# edc3 Enhancer of mRNA-decapping protein 3, Schizosaccharomyces pombe

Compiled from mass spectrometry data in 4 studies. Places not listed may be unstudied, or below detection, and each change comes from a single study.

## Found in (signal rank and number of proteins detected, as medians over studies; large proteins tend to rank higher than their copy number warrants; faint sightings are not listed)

cultured cells  no. 1600 of 3000 (2 studies, 950 to 2300)

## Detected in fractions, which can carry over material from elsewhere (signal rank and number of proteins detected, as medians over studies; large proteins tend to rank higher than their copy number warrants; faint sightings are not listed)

cultured cells, culture medium  no. 460 of 2800 (1 study)

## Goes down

phosphate-free medium for 24 h vs before starvation — Schizosaccharomyces pombe whole-cell lysates — 1.4-fold
phosphate starvation for 12 h vs phosphate-replete medium — culture medium of Schizosaccharomyces pombe cells grown in defined synthetic medium for 12 h — 2.1-fold (n=3)